ruvB-like 2 (NP_001230796.1) in Sus scrofa

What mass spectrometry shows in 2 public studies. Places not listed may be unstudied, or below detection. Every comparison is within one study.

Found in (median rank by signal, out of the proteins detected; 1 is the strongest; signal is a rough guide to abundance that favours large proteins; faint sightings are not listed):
- heart: no. 790 of 1700 (1 study)
- skeletal muscle (thigh): no. 970 of 1700 (1 study)
- skeletal muscle (upper arm): no. 1000 of 1600 (1 study)

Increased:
- skeletal muscle of domestic pigs; DMD exon 52 deletion vs wild type, younger than 1 week: 1.6-fold (n=4)